## Chaetomium thermophilum CTHT_0051990 – Eukaryotic translation initiation factor 3 subunit F

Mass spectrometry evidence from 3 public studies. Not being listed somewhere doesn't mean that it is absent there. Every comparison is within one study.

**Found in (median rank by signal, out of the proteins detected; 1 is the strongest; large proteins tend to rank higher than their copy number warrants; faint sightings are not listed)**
• cultured cells; #480 of 5000 (1 study)
• mycelium; #780 of 3700 (1 study)

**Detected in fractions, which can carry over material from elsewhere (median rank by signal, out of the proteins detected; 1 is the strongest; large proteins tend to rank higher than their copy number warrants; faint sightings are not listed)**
• cultured cells, high-molecular-weight SEC fractions; #150 of 3000 (1 study)